## SUCLG1 Succinate--CoA ligase [ADP/GDP-forming] subunit alpha, mitochondrial, Homo sapiens [P53597] (entries 1 to 281 of 1126)

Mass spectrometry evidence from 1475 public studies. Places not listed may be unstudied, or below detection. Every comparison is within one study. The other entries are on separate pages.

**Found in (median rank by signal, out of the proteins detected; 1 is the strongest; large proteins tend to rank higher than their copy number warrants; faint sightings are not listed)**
  prostate cancer organoids	no. 130 of 7100 (1 study)
  placental villi	no. 110 of 3200 (1 study)
  jejunal enterocytes	no. 160 of 6200 (1 study)
  interventricular septum	no. 180 of 5400 (1 study)
  right atrium	no. 180 of 5200 (2 studies, 150 to 200)
  placental villi (Homo sapiens with Zika virus)	no. 140 of 3200 (1 study)
  left atrium	no. 180 of 5300 (1 study)
  kidney cortex	no. 170 of 4600 (2 studies, 110 to 240)
  SW1463 cells	no. 240 of 8600 (1 study)
  left ventricle	no. 200 of 5000 (5 studies, 130 to 260)
  KM12C cells	no. 240 of 6800 (1 study)
  kidney	no. 150 of 2700 (10 studies, middle half 130 to 270)
  induced hepatocytes	no. 240 of 5900 (1 study)
  left ventricle myocardium	no. 170 of 2700 (3 studies, 120 to 270)
  endometrium	no. 220 of 4000 (1 study)
  KM12SM cells	no. 290 of 6700 (1 study)
  Merkel cell carcinoma xenograft tumor (Homo sapiens with Mus musculus)	no. 370 of 11000 (1 study)
  right ventricle myocardium	no. 180 of 2600 (1 study)
  myocardium	no. 190 of 2800 (1 study)
  right atrial appendage	no. 240 of 3900 (1 study)
  low-grade serous ovarian carcinoma cell lines	no. 310 of 5500 (1 study)
  type 2 skeletal muscle fibers	no. 180 of 1900 (1 study)
  type 1 skeletal muscle fibers	no. 180 of 1900 (1 study)
  parietal cortex	no. 260 of 3700 (1 study)
  choroid plexus organoids	no. 340 of 6300 (1 study)
  colon goblet cells	no. 360 of 6800 (1 study)
  temporal lobe	no. 270 of 3800 (1 study)
  dentate gyrus	no. 310 of 4900 (1 study)
  sensorimotor cortex	no. 250 of 3200 (1 study)
  terminal ileum	no. 180 of 1500 (1 study)
  adrenal gland	no. 360 of 6300 (3 studies, 280 to 4200)
  pheochromocytoma cells	no. 280 of 3600 (1 study)
  VCaP cells	no. 360 of 6300 (2 studies, 140 to 580)
  hepatocyte spheroids	no. 260 of 3200 (3 studies, 140 to 320)
  jejunal mucosa	no. 370 of 6400 (1 study)
  heart left ventricle	no. 260 of 3100 (5 studies, 140 to 390)
  LGG275 astrocytoma cells	no. 340 of 5300 (1 study)
  frontal cortex	no. 280 of 3500 (6 studies, 210 to 740)
  motor cortex	no. 270 of 3000 (1 study)
  liver metastasis	no. 410 of 7000 (1 study)
  BT40 cells	no. 330 of 4600 (1 study)
  brainstem	no. 320 of 4000 (1 study)
  soleus muscle	no. 350 of 4700 (2 studies, 320 to 380)
  kidney tubulointerstitium	no. 420 of 6800 (1 study)
  Huh7 cells (Homo sapiens with MERS coronavirus)	no. 420 of 6900 (1 study)
  occipital cortex	no. 320 of 3800 (1 study)
  primary hepatocytes	no. 360 of 4900 (3 studies, 300 to 430)
  middle temporal gyrus	no. 300 of 3200 (1 study)
  vertebra bone marrow	no. 390 of 5400 (1 study)
  lens	no. 180 of 980 (1 study)
  ascending colon	no. 270 of 2300 (1 study)
  Hep3B2.1-7 cells	no. 470 of 6600 (1 study)
  cardiac organoids	no. 430 of 5200 (2 studies, 360 to 490)
  liver	no. 400 of 4700 (21 studies, middle half 320 to 720)
  BT12 cells	no. 290 of 2400 (1 study)
  hepatocytes	no. 360 of 3500 (7 studies, 150 to 610)
  nasal epithelium ALI culture (Homo sapiens with Severe acute respiratory syndrome coronavirus 2)	no. 400 of 4300 (1 study)
  AMO-1 cells	no. 390 of 3900 (2 studies, 380 to 390)
  nasal epithelium ALI culture	no. 400 of 4300 (1 study)
  thoracic aorta	no. 510 of 6800 (1 study)
  liver spheroids	no. 380 of 3700 (2 studies, 220 to 550)
  valve interstitial cells	no. 550 of 7600 (1 study)
  colon mucosa	no. 390 of 3700 (4 studies, 360 to 450)
  amniotic fluid cells	no. 340 of 2700 (1 study)
  LS180 cells	no. 700 of 11000 (1 study)
  patient-derived glioblastoma cells	no. 430 of 4100 (1 study)
  metastatic tumor	no. 310 of 2100 (1 study)
  N/TERT-1 keratinocytes	no. 560 of 6900 (1 study)
  bone marrow plasma cells	no. 480 of 4900 (2 studies, 390 to 560)
  cardiac microtissue	no. 400 of 3300 (1 study)
  cerebral cortex	no. 510 of 5500 (5 studies, 200 to 690)
  proximal colon	no. 280 of 1600 (1 study)
  astrocytes (Homo sapiens with Human immunodeficiency virus 1 with Severe acute respiratory syndrome coronavirus 2)	no. 530 of 5600 (1 study)
  astrocytes (Homo sapiens with Severe acute respiratory syndrome coronavirus 2)	no. 550 of 5600 (1 study)
  CD4+CCR6+ T cells	no. 520 of 5000 (1 study)
  endothelial colony forming cells	no. 670 of 8300 (1 study)
  intestinal organoid monolayers (Homo sapiens with microbial community)	no. 590 of 6300 (1 study)
  HSC-6 cells	no. 430 of 3200 (1 study)
  KURAMOCHI cells	no. 540 of 5100 (1 study)
  AML cells	no. 580 of 5800 (4 studies, 280 to 690)
  naive T cells	no. 560 of 5400 (1 study)
  olfactory mucosa	no. 440 of 3300 (1 study)
  HCCLM3 cells	no. 590 of 5800 (1 study)
  skin tumor	no. 620 of 6500 (1 study)
  lymphoma cell lines	no. 740 of 9100 (1 study)
  SK-MEL-147 cells	no. 690 of 8000 (1 study)
  SK-BR-3 cells	no. 580 of 5600 (3 studies, 570 to 1000)
  brain organoids (Homo sapiens with Oropouche virus)	no. 560 of 5200 (1 study)
  chronic lymphocytic leukemia cells	no. 480 of 3800 (3 studies, 300 to 560)
  NCI-H660 cells	no. 760 of 9500 (1 study)
  memory T cells	no. 580 of 5500 (1 study)
  HepaRG cells	no. 370 of 2200 (3 studies, 320 to 370)
  MCF10A cells	no. 530 of 4500 (10 studies, middle half 450 to 680)
  2-cell embryo	no. 610 of 6100 (1 study)
  high-grade glioma	no. 540 of 4600 (1 study)
  NUGC cells	no. 380 of 2200 (1 study)
  PSN1 cells	no. 750 of 8900 (1 study)
  A549 cells (Homo sapiens with Human adenovirus C serotype 5)	no. 600 of 5600 (1 study)
  LPS141 cells	no. 660 of 6600 (1 study)
  metastatic pancreatic ductal adenocarcinoma tumor	no. 670 of 7000 (1 study)
  skeletal muscle	no. 370 of 2100 (17 studies, middle half 280 to 420)
  skeletal muscle myotubes	no. 470 of 3400 (2 studies, 350 to 600)
  Caco-2 cells	no. 570 of 4900 (6 studies, 140 to 1500)
  distal colon	no. 320 of 1600 (1 study)
  iPSC-derived cardiac cells	no. 670 of 6800 (1 study)
  D283 Med cells	no. 800 of 9600 (1 study)
  left atrial appendage	no. 380 of 2200 (1 study)
  iPSC-derived cardiomyocytes	no. 640 of 6000 (7 studies, 320 to 2300)
  olfactory bulb	no. 450 of 3000 (2 studies, 310 to 590)
  muscle-tendon tissue	no. 450 of 3000 (1 study)
  adipocytes	no. 500 of 3700 (2 studies, 390 to 610)
  ML-2 cells	no. 630 of 5800 (1 study)
  germinal vesicle oocytes	no. 640 of 6000 (1 study)
  pancreatic duct-like organoids	no. 600 of 5200 (2 studies, 380 to 810)
  pericytes	no. 670 of 6500 (1 study)
  hippocampus	no. 540 of 4100 (4 studies, 460 to 1200)
  skeletal muscle fibers	no. 390 of 2200 (7 studies, 170 to 1100)
  appendix	no. 380 of 2000 (1 study)
  prefrontal cortex	no. 590 of 5000 (2 studies, 440 to 750)
  premotor cortex	no. 510 of 3700 (1 study)
  patient-derived tumoroids	no. 690 of 6600 (1 study)
  peripheral blood leukocytes	no. 540 of 4100 (1 study)
  gastric cancer cell lines	no. 730 of 7500 (1 study)
  microglia	no. 720 of 7200 (1 study)
  pelvis bone marrow	no. 630 of 5500 (1 study)
  intrahepatic cholangiocarcinoma cell lines	no. 440 of 2700 (1 study)
  ileum	no. 510 of 3500 (1 study)
  transplanted colon organoids	no. 590 of 4700 (1 study)
  heart	no. 420 of 2400 (6 studies, 110 to 600)
  OVCAR-3 cells	no. 740 of 7300 (3 studies, 330 to 1100)
  differentiated neural progenitor cells	no. 670 of 5900 (1 study)
  CD4+ CAR-T cells	no. 620 of 5100 (1 study)
  liver endothelial cells	no. 800 of 8400 (1 study)
  LNCaP cells	no. 620 of 5000 (8 studies, middle half 510 to 700)
  intermediate monocytes	no. 560 of 4100 (1 study)
  OMM2.3 cells	no. 500 of 3300 (1 study)
  LNCaP AI cells	no. 720 of 6700 (1 study)
  PLB-985 cells	no. 680 of 5900 (1 study)
  limbal epithelial stem cells	no. 570 of 4100 (1 study)
  BE(2)-C cells	no. 660 of 5400 (2 studies, 470 to 850)
  H441 cells	no. 780 of 7600 (3 studies, 260 to 1500)
  kidney endothelial cells	no. 830 of 8500 (1 study)
  THP-1 cells (Homo sapiens with Semliki Forest virus)	no. 630 of 4900 (1 study)
  SK-MEL-2 cells	no. 730 of 6600 (1 study)
  cerebellum	no. 550 of 3700 (5 studies, 200 to 590)
  MD55A3 cells	no. 800 of 7700 (1 study)
  liver microtissues	no. 330 of 1300 (1 study)
  colorectal tumor	no. 580 of 4000 (5 studies, 370 to 2000)
  imBMEP-A cells	no. 540 of 3500 (1 study)
  exocrine pancreas	no. 700 of 5800 (2 studies, 560 to 830)
  IGROV1 cells	no. 660 of 5200 (1 study)
  brain endothelial cells	no. 850 of 8500 (1 study)
  PEO1 cells	no. 730 of 6300 (1 study)
  glioma stem cells	no. 780 of 7000 (3 studies, 510 to 880)
  neurons	no. 700 of 5800 (1 study)
  pancreatic islets	no. 640 of 4700 (3 studies, 560 to 840)
  ovarian tumor	no. 800 of 7300 (3 studies, 700 to 1000)
  thyroid	no. 420 of 2000 (2 studies, 320 to 520)
  hepatic stellate cells	no. 750 of 6400 (1 study)
  brain	no. 640 of 4700 (5 studies, 310 to 1300)
  LP-1 cells	no. 850 of 8100 (1 study)
  stem cell-derived cardiomyocyte aggregates	no. 590 of 4000 (1 study)
  Huh7 cells (Homo sapiens with Severe acute respiratory syndrome coronavirus 2)	no. 730 of 5900 (2 studies, 720 to 730)
  MEG-01 cells	no. 810 of 7300 (2 studies, 560 to 1100)
  A2780 cells	no. 740 of 6100 (4 studies, 720 to 930)
  MCF7-TR cells	no. 340 of 1300 (1 study)
  lung adenocarcinoma cells	no. 800 of 7100 (2 studies, 210 to 1400)
  alveolar type 2 epithelial cells	no. 490 of 2600 (1 study)
  lung endothelial cells	no. 880 of 8500 (1 study)
  double-positive cells	no. 730 of 5800 (1 study)
  NUGC-4 cells	no. 460 of 2300 (1 study)
  NCI-H23 cells	no. 710 of 5400 (2 studies, 490 to 930)
  induced neurons	no. 740 of 5900 (5 studies, 550 to 1100)
  leukemic stem/progenitor cells	no. 850 of 7800 (1 study)
  synovial fibroblasts	no. 750 of 6000 (1 study)
  MM.1S cells	no. 730 of 5600 (8 studies, middle half 660 to 800)
  CaOV3 cells	no. 690 of 5000 (1 study)
  blood outgrowth endothelial cells	no. 900 of 8300 (1 study)
  A549-ACE2 cells (Homo sapiens with Severe acute respiratory syndrome-related coronavirus)	no. 740 of 5700 (1 study)
  SNU-423 cells	no. 800 of 6600 (1 study)
  SW1990 cells	no. 820 of 7000 (1 study)
  pancreas	no. 590 of 3600 (6 studies, 480 to 1200)
  HepG2 cells	no. 760 of 5800 (21 studies, middle half 490 to 960)
  CD8+ CAR-T cells	no. 790 of 6400 (1 study)
  K029A cells	no. 810 of 6600 (1 study)
  Huh7 cells (Homo sapiens with SARS coronavirus)	no. 800 of 6500 (1 study)
  Calu-3 cells	no. 860 of 7400 (2 studies, 690 to 1000)
  HEL cells	no. 740 of 5500 (1 study)
  iPSC-derived microglia	no. 690 of 4800 (4 studies, 290 to 940)
  HEK293A cells	no. 660 of 4400 (1 study)
  C3A cells	no. 590 of 3400 (1 study)
  epidermis of skin equivalent	no. 610 of 3700 (1 study)
  skin mast cells	no. 540 of 2900 (1 study)
  CuFi-5 cells	no. 610 of 3700 (1 study)
  NCI-H292 cells	no. 460 of 2000 (1 study)
  colon	no. 670 of 4300 (9 studies, middle half 370 to 710)
  bone marrow mesenchymal stromal cells	no. 710 of 4800 (2 studies, 540 to 880)
  RD cells	no. 900 of 7700 (2 studies, 590 to 1200)
  SK-N-BE(2) cells	no. 830 of 6600 (2 studies, 470 to 1200)
  MDA-MB-435 cells	no. 460 of 2000 (1 study)
  prostate	no. 520 of 2500 (4 studies, 410 to 850)
  adipose tissue mast cells	no. 560 of 3000 (1 study)
  skin organoid epidermis	no. 870 of 7100 (1 study)
  substantia nigra	no. 590 of 3200 (4 studies, 360 to 1100)
  HEK293T cells (Homo sapiens with Severe acute respiratory syndrome coronavirus 2)	no. 750 of 5200 (1 study)
  proximal tubular epithelial cells	no. 830 of 6400 (1 study)
  mesangial cells	no. 860 of 6800 (1 study)
  occipital artery	no. 680 of 4200 (1 study)
  BLM cells	no. 920 of 7700 (1 study)
  iPSC-derived retinal pigment epithelium	no. 910 of 7600 (1 study)
  HMC3 cells	no. 940 of 8100 (2 studies, 930 to 950)
  dorsolateral prefrontal cortex	no. 560 of 2800 (1 study)
  NB1 cells	no. 960 of 8300 (2 studies, 930 to 1000)
  U-87 MG cells	no. 760 of 5200 (4 studies, 710 to 1700)
  PC-3 cells	no. 800 of 5800 (10 studies, middle half 730 to 1100)
  Calu-3 cells (Homo sapiens with Severe acute respiratory syndrome coronavirus 2)	no. 910 of 7400 (4 studies, 450 to 1000)
  neural progenitor cells	no. 800 of 5700 (5 studies, 350 to 1800)
  HCC1937 cells	no. 680 of 4100 (1 study)
  colorectal cancer organoids	no. 720 of 4600 (4 studies, 220 to 1200)
  mammary epithelial and breast cancer cell lines	no. 700 of 4300 (1 study)
  KG-1 cells	no. 830 of 6000 (1 study)
  HEK293 Flp-In cells	no. 990 of 8400 (1 study)
  pancreatic cancer cells	no. 860 of 6300 (3 studies, 530 to 1200)
  Caco-2 cells (Homo sapiens with Severe acute respiratory syndrome coronavirus 2)	no. 770 of 5100 (4 studies, 380 to 1000)
  craniopharyngioma	no. 650 of 3600 (1 study)
  enteroids	no. 860 of 6300 (1 study)
  articular chondrocytes	no. 920 of 7200 (1 study)
  IMR-90 cells	no. 940 of 7500 (1 study)
  pericytes (Homo sapiens with Human immunodeficiency virus 1 with Severe acute respiratory syndrome coronavirus 2)	no. 880 of 6500 (1 study)
  bone marrow leukemic blasts	no. 510 of 2200 (1 study)
  SIG-M5 cells	no. 840 of 5800 (1 study)
  bone marrow-derived mesenchymal stromal cells	no. 280 of 650 (1 study)
  RS4;11 cells	no. 840 of 5800 (1 study)
  WM239A cells	no. 930 of 7200 (1 study)
  iPSC-derived neurons	no. 900 of 6800 (6 studies, 730 to 3000)
  B cells	no. 730 of 4400 (2 studies, 360 to 1100)
  telencephalic organoids	no. 850 of 5900 (1 study)
  temporal cortex	no. 770 of 4800 (2 studies, 540 to 990)
  HFF-1 cells (Homo sapiens with Human betaherpesvirus 5)	no. 790 of 5100 (1 study)
  Huh7 cells	no. 940 of 7200 (11 studies, middle half 650 to 1300)
  293T cells (Homo sapiens with Severe acute respiratory syndrome coronavirus 2)	no. 970 of 7600 (1 study)
  QH cells	no. 660 of 3500 (1 study)
  NCI-H1975 cells	no. 830 of 5500 (2 studies, 760 to 900)
  iPSC-derived astrocytes	no. 920 of 6800 (4 studies, 170 to 2000)
  granulosa cells	no. 710 of 4000 (4 studies, 540 to 940)
  LX-2 cells	no. 960 of 7300 (2 studies, 810 to 1100)
  OVCAR-8 cells	no. 870 of 6000 (3 studies, 500 to 2800)
  retina	no. 720 of 4100 (2 studies, 500 to 940)
  CD34+ hematopoietic stem/progenitor cells	no. 940 of 7000 (1 study)
  cultured cancer cells	no. 1000 of 8300 (1 study)
  SD-1 cells	no. 860 of 5700 (1 study)
  hematopoietic stem cells	no. 670 of 3500 (1 study)
  HBLAK cells	no. 560 of 2400 (1 study)
  OPM-2 cells	no. 1000 of 8100 (1 study)
  cultured breast cell line	no. 950 of 6900 (1 study)
  HL-60 cells	no. 770 of 4600 (6 studies, 460 to 1200)
  esophagus	no. 770 of 4600 (4 studies, 700 to 2600)
  prostate cancer cells	no. 770 of 4500 (4 studies, 310 to 1300)
  mature monocyte-derived dendritic cells	no. 700 of 3800 (1 study)
  cardiac endothelial cells	no. 1100 of 8400 (1 study)
  aortic endothelial cells	no. 900 of 6100 (2 studies, 800 to 1000)
  iPSC-derived macrophages	no. 770 of 4500 (4 studies, 210 to 930)
  monocyte-derived mature dendritic cells	no. 720 of 3900 (1 study)
  OE19 cells	no. 660 of 3200 (1 study)
  SKM-1 cells	no. 900 of 6000 (1 study)
  placenta	no. 530 of 2100 (2 studies, 430 to 620)
  tumor	no. 920 of 6200 (1 study)
  pericytes (Homo sapiens with Severe acute respiratory syndrome coronavirus 2)	no. 940 of 6500 (1 study)
  LUHMES cells	no. 800 of 4700 (2 studies, 770 to 830)
  SKOV3-IP1 cells	no. 930 of 6300 (1 study)
  mobilized peripheral blood CD34+ cells	no. 1100 of 8300 (1 study)
  BT-474 cells	no. 890 of 5800 (4 studies, 580 to 1800)
  MM6 cells	no. 900 of 5900 (1 study)
  SW480 and SW620 cells	no. 710 of 3700 (1 study)
  U1 cells (Homo sapiens with Human immunodeficiency virus 1)	no. 940 of 6400 (1 study)
  HAP1 cells	no. 980 of 7000 (12 studies, middle half 880 to 1200)
  acute myeloid leukemia cells	no. 770 of 4300 (1 study)
  HMy2.C1R cells	no. 1000 of 7700 (1 study)
  OVSAHO cells	no. 830 of 5000 (1 study)
  KM12 cells	no. 880 of 5500 (2 studies, 650 to 1100)
  amygdala	no. 490 of 1700 (1 study)